## Rattus norvegicus Lyst, Lysosomal trafficking regulator [A0A0G2K5V4]

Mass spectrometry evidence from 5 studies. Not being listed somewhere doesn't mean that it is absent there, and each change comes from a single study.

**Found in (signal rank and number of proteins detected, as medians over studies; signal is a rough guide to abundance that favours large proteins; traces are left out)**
INS-1 cells  #620 of 5000 (1 study)
frontal cortex  #2600 of 6700 (1 study)
cultured neuronal cells  #2900 of 6300 (1 study)
neurointermediate lobe of pituitary  #4300 of 7800 (1 study)
INS-1E cells  #5100 of 10000 (1 study)

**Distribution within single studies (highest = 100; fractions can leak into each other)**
fractions of INS-1E cells: cytoplasm 100, whole 39, membranes 20, nucleus 15

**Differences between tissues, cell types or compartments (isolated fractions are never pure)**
cytoplasm vs total lysate, in Rattus norvegicus INS-1E cells: 2× higher (n=3)
membrane fraction vs total lysate, in Rattus norvegicus INS-1E cells: 2.3× lower (n=3)
nucleus vs total lysate, in Rattus norvegicus INS-1E cells: 2.8× lower (n=3)